# Chlorocebus sabaeus Metaxin 1 (MTX1)

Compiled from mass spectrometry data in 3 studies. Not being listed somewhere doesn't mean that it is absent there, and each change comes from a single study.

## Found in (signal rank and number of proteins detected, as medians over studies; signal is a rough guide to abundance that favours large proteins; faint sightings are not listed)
* COS-7 cells  no. 2200 of 7900 (1 study)
* Vero E6 cells  no. 2700 of 6100 (1 study)
* Vero E6 cells (Chlorocebus sabaeus with Severe acute respiratory syndrome coronavirus 2)  no. 2700 of 5300 (2 studies)